**Vitis vinifera Putative ripening-related protein (grip32) [Q9M4H2]**

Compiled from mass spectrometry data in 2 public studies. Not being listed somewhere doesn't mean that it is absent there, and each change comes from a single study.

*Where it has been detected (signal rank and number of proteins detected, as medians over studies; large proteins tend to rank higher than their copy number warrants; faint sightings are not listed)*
- berry skin (Vitis vinifera with Vitis labrusca) [no. 26 of 820 (1 study)]
- berry skin (Vitis vinifera with Vitis berlandieri with Vitis riparia) [no. 100 of 1000 (1 study)]
- berry skin [no. 180 of 1000 (1 study)]
- leaf petiole [no. 2600 of 3900 (1 study)]
- leaf petiole (Vitis vinifera with Grapevine red blotch virus) [no. 2800 of 4000 (1 study)]